Title: Drosophila melanogaster didum (Dilute class unconventional myosin, isoform C)

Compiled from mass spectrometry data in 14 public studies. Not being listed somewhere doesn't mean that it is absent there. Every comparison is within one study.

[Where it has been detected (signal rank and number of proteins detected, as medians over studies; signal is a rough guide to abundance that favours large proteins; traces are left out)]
- S2R+ cells: #630 of 4200 (1 study)
- midgut: #630 of 2400 (1 study)
- prepupa: #1200 of 6900 (1 study)
- head: #1200 of 5300 (3 studies, 490 to 1600)
- larva: #1600 of 5100 (2 studies, 840 to 2400)
- testis: #3000 of 5700 (1 study)

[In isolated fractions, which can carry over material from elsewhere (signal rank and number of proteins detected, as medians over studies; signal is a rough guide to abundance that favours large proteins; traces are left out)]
- Kc167 cells, nucleus: #290 of 3600 (1 study)
- S2 cells, lipid droplets: #1000 of 4100 (1 study)

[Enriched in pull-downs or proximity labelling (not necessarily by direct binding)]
- immunoprecipitates from synaptosome preparations of adult Drosophila melanogaster heads | anti-BRP immunoprecipitation vs IgG control | 18-fold (n=4)
- streptavidin pull-downs of biotinylated proteins from flies with pan-neuronal expression of TurboID-Rab2 | active TurboID-Rab2 Q65L vs inactive TurboID-Rab2 S20N | 3-fold (n=4)
- anti-Myc immunoprecipitates from Drosophila melanogaster S2 cells | Myc::Ecd wild-type pull-down vs mock | 4.4-fold (n=4)
- anti-Myc immunoprecipitates from Drosophila melanogaster S2 cells | Myc::Ecd del34 pull-down vs mock | 4-fold (n=4)
- anti-GFP pull-downs from salivary glands of third instar Drosophila melanogaster larvae | MIM-Emerald pull-down vs yw control pull-down | 4.5-fold (n=4)